Caenorhabditis elegans tgn-38, Trans-Golgi Network protein homolog

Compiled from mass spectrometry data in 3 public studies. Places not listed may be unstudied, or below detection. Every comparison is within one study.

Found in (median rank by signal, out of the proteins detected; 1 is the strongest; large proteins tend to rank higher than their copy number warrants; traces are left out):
- young adult — rank 3200 of 5400 (1 study)
- whole organism — rank 3000 of 4500 (1 study)

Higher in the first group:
- young adult Caenorhabditis elegans worms | vhl-1(ok161) mutant vs wild type | quantified only in vhl-1 mutant (n=3)